Equus caballus Coagulation factor V (F5)

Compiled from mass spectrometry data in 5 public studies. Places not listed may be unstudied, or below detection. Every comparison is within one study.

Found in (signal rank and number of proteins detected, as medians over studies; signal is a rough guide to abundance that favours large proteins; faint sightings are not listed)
blood serum | rank 52 of 110 (1 study)
uterine fluid | rank 120 of 360 (1 study)
endometrium | rank 1400 of 2000 (1 study)
right atrium | rank 2100 of 3000 (1 study)

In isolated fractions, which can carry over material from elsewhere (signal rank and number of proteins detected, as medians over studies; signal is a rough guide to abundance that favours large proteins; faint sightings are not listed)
blood plasma, depleted of abundant proteins | rank 29 of 930 (1 study)